## Protein abundance in bone marrow of immunodeficient NSG mice (1 to 297 of 6250)

Bone marrow was collected from NSG mice and profiled by fast label-free data-independent acquisition. This strain lacks T, B and NK cells. The mice had received vehicle, wild-type L-asparaginase or the low-glutaminase Q59L variant and were sampled between day 0 and day 8. All animals are pooled here.

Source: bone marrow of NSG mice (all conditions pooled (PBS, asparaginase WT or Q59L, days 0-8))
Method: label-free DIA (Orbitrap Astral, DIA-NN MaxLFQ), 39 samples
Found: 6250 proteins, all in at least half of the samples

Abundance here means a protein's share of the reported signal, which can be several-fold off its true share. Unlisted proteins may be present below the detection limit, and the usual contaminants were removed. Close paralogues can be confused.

1. Hbb-bs (Beta-globin)	5.6%
2. Hba (Hemoglobin subunit alpha)	4.6%
3. Actb/Actg1 (Actin, cytoplasmic 1)	2.5%
4. Gapdh (Glyceraldehyde-3-phosphate dehydrogenase)	0.95%
5. Eef1a1 (Elongation factor 1-alpha 1)	0.92%
6. S100a9 (Protein S100-A9)	0.9%
7. Aldoa (Fructose-bisphosphate aldolase A)	0.72%
8. Lcp1 (Plastin-2)	0.7%
9. Chil3 (Chitinase-like protein 3)	0.69%
10. Alb (Albumin)	0.62%
11. Mpo (Myeloperoxidase)	0.47%
12. Ca2 (Carbonic anhydrase 2)	0.47%
13. Ldha (L-lactate dehydrogenase A chain)	0.46%
14. Hsp90ab1 (Heat shock protein HSP 90-beta)	0.46%
15. Pgk1 (Phosphoglycerate kinase 1)	0.44%
16. Tubb4b (Tubulin beta-4B chain)	0.41%
17. Tuba4a (Tubulin alpha-4A chain)	0.37%
18. Hspa5 (Endoplasmic reticulum chaperone BiP)	0.36%
19. Anxa1 (Annexin A1)	0.36%
20. Pfn1 (Profilin-1)	0.34%
21. Lcn2 (Neutrophil gelatinase-associated lipocalin)	0.32%
22. Rps3 (Small ribosomal subunit protein uS3)	0.31%
23. Ngp (Neutrophilic granule protein)	0.31%
24. Serpina3k (Serine protease inhibitor A3K)	0.31%
25. Ppia (Peptidyl-prolyl cis-trans isomerase A)	0.31%
26. Pkm (Pyruvate kinase PKM)	0.3%
27. Mdh1 (Malate dehydrogenase, cytoplasmic)	0.3%
28. Pdia3 (Protein disulfide-isomerase A3)	0.29%
29. Rpl14 (Large ribosomal subunit protein eL14)	0.28%
30. Tpi1 (Triosephosphate isomerase)	0.28%
31. Serpina1b (Alpha-1-antitrypsin 1-2)	0.28%
32. Eef2 (Elongation factor 2)	0.28%
33. Rps16 (Small ribosomal subunit protein uS9)	0.27%
34. Hspa8 (Heat shock cognate 71 kDa protein)	0.27%
35. Slc25a5 (ADP/ATP translocase 2)	0.27%
36. Gstm1 (Glutathione S-transferase Mu 1)	0.27%
37. Prdx2 (Peroxiredoxin-2)	0.26%
38. Eno1 (Alpha-enolase)	0.26%
39. Eif4a1 (Eukaryotic initiation factor 4A-I)	0.25%
40. Prdx1 (Peroxiredoxin-1)	0.25%
41. Nme1 (Nucleoside diphosphate kinase A)	0.25%
42. Prdx5 (Peroxiredoxin-5, mitochondrial)	0.25%
43. Tuba1a (Tubulin alpha-1A chain)	0.25%
44. Rpl6 (Large ribosomal subunit protein eL6)	0.25%
45. Rps18 (Small ribosomal subunit protein uS13)	0.25%
46. Ywhaz (14-3-3 protein zeta/delta)	0.24%
47. Flna (Filamin-A)	0.23%
48. Hnrnpa3 (Heterogeneous nuclear ribonucleoprotein A3)	0.23%
49. Hnrnpa2b1 (Heterogeneous nuclear ribonucleoproteins A2/B1)	0.23%
50. Anxa5 (Annexin A5)	0.22%
51. Hpx (Hemopexin)	0.22%
52. Rpl18 (Large ribosomal subunit protein eL18)	0.22%
53. Myh9 (Myosin-9)	0.22%
54. Arhgdib (Rho GDP-dissociation inhibitor 2)	0.22%
55. Rpl17 (Large ribosomal subunit protein uL22)	0.22%
56. Rps9 (Small ribosomal subunit protein uS4)	0.22%
57. Rpl27a (Large ribosomal subunit protein uL15)	0.21%
58. Cfl1 (Cofilin-1)	0.21%
59. Gpi (Glucose-6-phosphate isomerase)	0.21%
60. Rpl22 (Large ribosomal subunit protein eL22)	0.21%
61. Ctsd (Cathepsin D)	0.2%
62. Tubb5 (Tubulin beta-5 chain)	0.2%
63. Pgd (6-phosphogluconate dehydrogenase, decarboxylating)	0.19%
64. Calr (Calreticulin)	0.19%
65. Rack1 (Small ribosomal subunit protein RACK1)	0.19%
66. Rpl13a (Large ribosomal subunit protein uL13)	0.19%
67. Rpl7a (Large ribosomal subunit protein eL8)	0.19%
68. Mdh2 (Malate dehydrogenase, mitochondrial)	0.18%
69. Rpl15 (Large ribosomal subunit protein eL15)	0.18%
70. Tkt (Transketolase)	0.18%
71. Ca1 (Carbonic anhydrase 1)	0.18%
72. Rps25 (Small ribosomal subunit protein eS25)	0.18%
73. Taldo1 (Transaldolase)	0.18%
74. Anxa3 (Annexin A3)	0.17%
75. Rpl7 (Large ribosomal subunit protein uL30)	0.17%
76. Arpc4 (Actin-related protein 2/3 complex subunit 4)	0.17%
77. Rps2 (Small ribosomal subunit protein uS5)	0.17%
78. Lta4h (Leukotriene A-4 hydrolase)	0.17%
79. Ran (GTP-binding nuclear protein Ran)	0.17%
80. Ncl (Nucleolin)	0.17%
81. Apoa1 (Apolipoprotein A-I)	0.17%
82. Serpina1a/Serpina1c (Alpha-1-antitrypsin 1-1)	0.17%
83. Rps15a (Small ribosomal subunit protein uS8)	0.17%
84. Rpl13 (Large ribosomal subunit protein eL13)	0.17%
85. Rps10 (Small ribosomal subunit protein eS10)	0.16%
86. Kdm2b (Lysine-specific demethylase 2B)	0.16%
87. Rps3a (Small ribosomal subunit protein eS1)	0.16%
88. Arf5 (ADP-ribosylation factor 5)	0.16%
89. H4c1 (Histone H4)	0.16%
90. Atp5f1a (ATP synthase F(1) complex subunit alpha, mitochondrial)	0.16%
91. Msn (Moesin)	0.16%
92. Ltf (Lactotransferrin)	0.16%
93. Rpl23a (Large ribosomal subunit protein uL23)	0.15%
94. Tln1 (Talin-1)	0.15%
95. Slc25a4 (ADP/ATP translocase 1)	0.15%
96. Rps23 (Small ribosomal subunit protein uS12)	0.15%
97. Atp5f1b (ATP synthase F(1) complex catalytic subunit beta, mitochondrial)	0.15%
98. Fabp4 (Fatty acid-binding protein, adipocyte)	0.15%
99. Ctsb (Cathepsin B)	0.15%
100. Rpl8 (Large ribosomal subunit protein uL2)	0.15%
101. P4hb (Protein disulfide-isomerase)	0.14%
102. Mtco2 (Cytochrome c oxidase subunit 2)	0.14%
103. Rps13 (Small ribosomal subunit protein uS15)	0.14%
104. Rps14 (Small ribosomal subunit protein uS11)	0.14%
105. Prdx4 (Peroxiredoxin-4)	0.14%
106. Actr2 (Actin-related protein 2)	0.14%
107. Rpl4 (Large ribosomal subunit protein uL4)	0.14%
108. Rps27a (Ubiquitin-ribosomal protein eS31 fusion protein)	0.14%
109. Rps28 (Small ribosomal subunit protein eS28)	0.13%
110. Ptma (Prothymosin alpha)	0.13%
111. Hnrnpk (Heterogeneous nuclear ribonucleoprotein K)	0.13%
112. Hnrnpa1 (Heterogeneous nuclear ribonucleoprotein A1)	0.13%
113. Actg2 (Actin, gamma-enteric smooth muscle)	0.13%
114. Rps12 (Small ribosomal subunit protein eS12)	0.12%
115. Tpt1 (Translationally-controlled tumor protein)	0.12%
116. Aldh2 (Aldehyde dehydrogenase, mitochondrial)	0.12%
117. Pgls (6-phosphogluconolactonase)	0.12%
118. Coro1a (Coronin-1A)	0.12%
119. Tagln2 (Transgelin-2)	0.12%
120. Anxa6 (Annexin A6)	0.12%
121. Cotl1 (Coactosin-like protein)	0.12%
122. Rps8 (Small ribosomal subunit protein eS8)	0.12%
123. Rplp0 (Large ribosomal subunit protein uL10)	0.12%
124. Pzp (Pregnancy zone protein)	0.12%
125. Slc4a1 (Band 3 anion transport protein)	0.12%
126. Rps4x (Small ribosomal subunit protein eS4)	0.12%
127. Thbs1 (Thrombospondin-1)	0.11%
128. Npm1 (Nucleophosmin)	0.11%
129. Ywhae (14-3-3 protein epsilon)	0.11%
130. Rpl26 (Large ribosomal subunit protein uL24)	0.11%
131. Hsp90b1 (Endoplasmin)	0.11%
132. Blvrb (Flavin reductase (NADPH))	0.11%
133. Ak1 (Adenylate kinase isoenzyme 1)	0.11%
134. Rpl10a (Large ribosomal subunit protein uL1)	0.11%
135. Sod1 (Superoxide dismutase [Cu-Zn])	0.11%
136. Hsp90aa1 (Heat shock protein HSP 90-alpha)	0.11%
137. Rpl21 (Large ribosomal subunit protein eL21)	0.11%
138. Actn1 (Alpha-actinin-1)	0.11%
139. Gpx1 (Glutathione peroxidase 1)	0.11%
140. Vim (Vimentin)	0.11%
141. Ywhag (14-3-3 protein gamma)	0.11%
142. Wdr1 (WD repeat-containing protein 1)	0.1%
143. H1-4 (Histone H1.4)	0.1%
144. Sri (Sorcin)	0.1%
145. Rpl35 (Large ribosomal subunit protein uL29)	0.1%
146. Rpl12 (Large ribosomal subunit protein uL11)	0.1%
147. Cs (Citrate synthase, mitochondrial)	0.1%
148. Cyba (Cytochrome b-245 light chain)	0.1%
149. Rpsa (Small ribosomal subunit protein uS2)	0.1%
150. Psma7 (Proteasome subunit alpha type-7)	0.1%
151. Rps7 (Small ribosomal subunit protein eS7)	0.1%
152. Cdc42 (Cell division control protein 42 homolog)	0.1%
153. Rpl5 (Large ribosomal subunit protein uL18)	0.1%
154. Snrpd3 (Small nuclear ribonucleoprotein Sm D3)	0.098%
155. Gsn (Gelsolin)	0.098%
156. Gdi2 (Rab GDP dissociation inhibitor beta)	0.098%
157. Rpl27 (Large ribosomal subunit protein eL27)	0.096%
158. Pa2g4 (Proliferation-associated protein 2G4)	0.096%
159. G6pdx (Glucose-6-phosphate 1-dehydrogenase X)	0.096%
160. Arpc2 (Actin-related protein 2/3 complex subunit 2)	0.096%
161. Ywhab (14-3-3 protein beta/alpha)	0.096%
162. Rps6 (Small ribosomal subunit protein eS6)	0.095%
163. Cndp2 (Cytosolic non-specific dipeptidase)	0.093%
164. C3 (Complement C3)	0.093%
165. Rpl28 (Large ribosomal subunit protein eL28)	0.092%
166. Clic1 (Chloride intracellular channel protein 1)	0.092%
167. Slc25a3 (Solute carrier family 25 member 3)	0.092%
168. Cltc (Clathrin heavy chain 1)	0.091%
169. Pgam2 (Phosphoglycerate mutase 2)	0.091%
170. Gnb1 (Guanine nucleotide-binding protein G(I)/G(S)/G(T) subunit beta-1)	0.09%
171. Rps19 (Small ribosomal subunit protein eS19)	0.09%
172. Uba1 (Ubiquitin-like modifier-activating enzyme 1)	0.088%
173. Actr3 (Actin-related protein 3)	0.087%
174. Rpl24 (Large ribosomal subunit protein eL24)	0.087%
175. Actn4 (Alpha-actinin-4)	0.087%
176. Txn (Thioredoxin)	0.087%
177. Rpl36 (Large ribosomal subunit protein eL36)	0.085%
178. Cct2 (T-complex protein 1 subunit beta)	0.085%
179. Fabp5 (Fatty acid-binding protein 5)	0.084%
180. Mb (Myoglobin)	0.084%
181. Acta1 (Actin, alpha skeletal muscle)	0.083%
182. Pnp (Purine nucleoside phosphorylase)	0.083%
183. Rab35 (Ras-related protein Rab-35)	0.082%
184. Hnrnpu (Heterogeneous nuclear ribonucleoprotein U)	0.082%
185. Rpl9 (Large ribosomal subunit protein uL6)	0.081%
186. Prdx6 (Peroxiredoxin-6)	0.081%
187. Cox4i1 (Cytochrome c oxidase subunit 4 isoform 1, mitochondrial)	0.081%
188. Arhgdia (Rho GDP-dissociation inhibitor 1)	0.081%
189. Rab1a (Ras-related protein Rab-1A)	0.08%
190. Atp2a1 (Sarcoplasmic/endoplasmic reticulum calcium ATPase 1)	0.08%
191. Pgm1 (Phosphoglucomutase-1)	0.08%
192. Set (Protein SET)	0.078%
193. Hnrnpd (Heterogeneous nuclear ribonucleoprotein D0)	0.078%
194. C4b (Complement C4-B)	0.078%
195. Dstn (Destrin)	0.078%
196. Ube2v2 (Ubiquitin-conjugating enzyme E2 variant 2)	0.077%
197. Ppib (Peptidyl-prolyl cis-trans isomerase B)	0.077%
198. Ywhah (14-3-3 protein eta)	0.077%
199. Rpl35a (Large ribosomal subunit protein eL33)	0.077%
200. Hspe1 (10 kDa heat shock protein, mitochondrial)	0.077%
201. Cct6a (T-complex protein 1 subunit zeta)	0.076%
202. Rpl10 (Large ribosomal subunit protein uL16)	0.076%
203. Akr1a1 (Aldo-keto reductase family 1 member A1)	0.076%
204. Vcp (Transitional endoplasmic reticulum ATPase)	0.075%
205. Eef1g (Elongation factor 1-gamma)	0.075%
206. Lman2 (Vesicular integral-membrane protein VIP36)	0.074%
207. Fermt3 (Fermitin family homolog 3)	0.074%
208. Pfkm (ATP-dependent 6-phosphofructokinase, muscle type)	0.074%
209. Pcbp1 (Poly(rC)-binding protein 1)	0.074%
210. H2bc18 (Histone H2B type 2-B)	0.073%
211. Myl6 (Myosin light polypeptide 6)	0.073%
212. Idh1 (Isocitrate dehydrogenase [NADP] cytoplasmic)	0.073%
213. Etfa (Electron transfer flavoprotein subunit alpha, mitochondrial)	0.073%
214. Lgals3 (Galectin-3)	0.072%
215. Mug1 (Murinoglobulin-1)	0.072%
216. Anp32b (Acidic leucine-rich nuclear phosphoprotein 32 family member B)	0.072%
217. Hnrnpm (Heterogeneous nuclear ribonucleoprotein M)	0.072%
218. Hmgb1 (High mobility group protein B1)	0.071%
219. Cct3 (T-complex protein 1 subunit gamma)	0.071%
220. Cap1 (Adenylyl cyclase-associated protein 1)	0.071%
221. Eef1d (Elongation factor 1-delta)	0.071%
222. Hnrnpl (Heterogeneous nuclear ribonucleoprotein L)	0.071%
223. Rpl3 (Large ribosomal subunit protein uL3)	0.071%
224. Pgam1 (Phosphoglycerate mutase 1)	0.069%
225. Rpl30 (Large ribosomal subunit protein eL30)	0.068%
226. Anxa2 (Annexin A2)	0.068%
227. Ckmt2 (Creatine kinase S-type, mitochondrial)	0.067%
228. Arpc5 (Actin-related protein 2/3 complex subunit 5)	0.067%
229. Fgb (Fibrinogen beta chain)	0.067%
230. Stip1 (Stress-induced-phosphoprotein 1)	0.067%
231. Fga (Fibrinogen alpha chain)	0.067%
232. Fau (Ubiquitin-like FUBI-ribosomal protein eS30 fusion protein)	0.067%
233. Rps21 (Small ribosomal subunit protein eS21)	0.066%
234. Aco2 (Aconitate hydratase, mitochondrial)	0.066%
235. Canx (Calnexin)	0.065%
236. Capzb (F-actin-capping protein subunit beta)	0.065%
237. Txnl1 (Thioredoxin-like protein 1)	0.065%
238. Ddx39b (Spliceosome RNA helicase Ddx39b)	0.065%
239. Ddx3y (ATP-dependent RNA helicase DDX3Y)	0.065%
240. Ddx5 (Probable ATP-dependent RNA helicase DDX5)	0.064%
241. Pcna (Proliferating cell nuclear antigen)	0.064%
242. Rpl18a (Large ribosomal subunit protein eL20)	0.064%
243. Hnrnpc (Heterogeneous nuclear ribonucleoproteins C1/C2)	0.064%
244. Cpne3 (Copine-3)	0.064%
245. Hnrnpa0 (Heterogeneous nuclear ribonucleoprotein A0)	0.063%
246. Cfl2 (Cofilin-2)	0.063%
247. Hnrnpf (Heterogeneous nuclear ribonucleoprotein F)	0.063%
248. Arpc3 (Actin-related protein 2/3 complex subunit 3)	0.063%
249. Scp2 (Sterol carrier protein 2)	0.062%
250. Arpc1b (Actin-related protein 2/3 complex subunit 1B)	0.062%
251. Vdac2 (Non-selective voltage-gated ion channel VDAC2)	0.061%
252. Iqgap1 (Ras GTPase-activating-like protein IQGAP1)	0.061%
253. Fgg (Fibrinogen gamma chain)	0.061%
254. Atp5po (ATP synthase peripheral stalk subunit OSCP, mitochondrial)	0.061%
255. Blvra (Biliverdin reductase A)	0.06%
256. Gpd1 (Glycerol-3-phosphate dehydrogenase [NAD(+)], cytoplasmic)	0.06%
257. Nans (N-acetylneuraminate-9-phosphate synthase)	0.06%
258. Atic (Bifunctional purine biosynthesis protein ATIC)	0.06%
259. Rbm3 (RNA-binding protein 3)	0.06%
260. Ddx17 (Probable ATP-dependent RNA helicase DDX17)	0.06%
261. Ptpa (Serine/threonine-protein phosphatase 2A activator)	0.059%
262. Dars1 (Aspartate--tRNA ligase, cytoplasmic)	0.059%
263. Srsf6 (Serine/arginine-rich splicing factor 6)	0.058%
264. Ahcy (Adenosylhomocysteinase)	0.058%
265. Cct7 (T-complex protein 1 subunit eta)	0.058%
266. Anxa4 (Annexin A4)	0.058%
267. Got2 (Aspartate aminotransferase, mitochondrial)	0.057%
268. Prg2 (Bone marrow proteoglycan)	0.057%
269. Vat1 (Synaptic vesicle membrane protein VAT-1 homolog)	0.057%
270. Ppp2r1a (Serine/threonine-protein phosphatase 2A 65 kDa regulatory subunit A alpha isoform)	0.056%
271. Mmp9 (Matrix metalloproteinase-9)	0.056%
272. Pcbp2 (Poly(rC)-binding protein 2)	0.056%
273. Tpm3 (Tropomyosin alpha-3 chain)	0.056%
274. Tpm3-rs7 (Tropomyosin 3, related sequence 7)	0.056%
275. Tmsb4x (Thymosin beta-4)	0.056%
276. Anp32a (Acidic leucine-rich nuclear phosphoprotein 32 family member A)	0.056%
277. Lmnb1 (Lamin-B1)	0.055%
278. Rac2 (Ras-related C3 botulinum toxin substrate 2)	0.055%
279. Cct4 (T-complex protein 1 subunit delta)	0.055%
280. Serpinb6 (Serpin B6)	0.055%
281. Psma6 (Proteasome subunit alpha type-6)	0.055%
282. Vcl (Vinculin)	0.055%
283. Capza2 (F-actin-capping protein subunit alpha-2)	0.054%
284. Ptbp1 (Polypyrimidine tract-binding protein 1)	0.054%
285. Eif2s1 (Eukaryotic translation initiation factor 2 subunit 1)	0.054%
286. Adss1 (Adenylosuccinate synthetase isozyme 1)	0.054%
287. Fus (RNA-binding protein FUS)	0.054%
288. Itgam (Integrin alpha-M)	0.054%
289. Eif3l (Eukaryotic translation initiation factor 3 subunit L)	0.054%
290. Ddost (Dolichyl-diphosphooligosaccharide--protein glycosyltransferase 48 kDa subunit)	0.053%
291. Cpox (Oxygen-dependent coproporphyrinogen-III oxidase, mitochondrial)	0.053%
292. Rpl38 (Large ribosomal subunit protein eL38)	0.053%
293. Ctsz (Cathepsin Z)	0.053%
294. Ftl1 (Ferritin light chain 1)	0.053%
295. Ap1b1 (AP-1 complex subunit beta-1)	0.053%
296. Hp (Haptoglobin)	0.053%
297. Ttr (Transthyretin)	0.053%

Neutrophil granule and myeloid proteins stand out, including S100A9, myeloperoxidase, lipocalin-2, neutrophilic granule protein, chitinase-like protein 3 and plastin-2. The abundant haemoglobin and carbonic anhydrase 2 reflect erythroid cells and blood. The sample also carries some skeletal muscle from around the bone, and albumin and serpins from plasma.